XPNPEP2 – Xaa-Pro aminopeptidase 2, Macaca mulatta

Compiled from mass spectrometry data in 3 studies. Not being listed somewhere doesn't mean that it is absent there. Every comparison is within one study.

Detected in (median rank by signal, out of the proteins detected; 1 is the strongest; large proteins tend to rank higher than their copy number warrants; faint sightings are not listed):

* kidney [rank 510 of 5900 (1 study)]
* uterus [rank 1400 of 4800 (1 study)]
* seminal plasma [rank 1000 of 1600 (1 study)]
* spleen [rank 2500 of 6400 (1 study)]
* fallopian tube [rank 2700 of 6400 (1 study)]
* skin of back [rank 2900 of 5300 (1 study)]
* cecum [rank 3900 of 6500 (1 study)]

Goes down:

* albumin-depleted amniotic fluid from pregnant rhesus macaques; gestation day 110 vs day 85: 2.2× (n=7)
* albumin-depleted amniotic fluid from pregnant rhesus macaques; gestation day 135 vs day 85: 1.9× (n=7)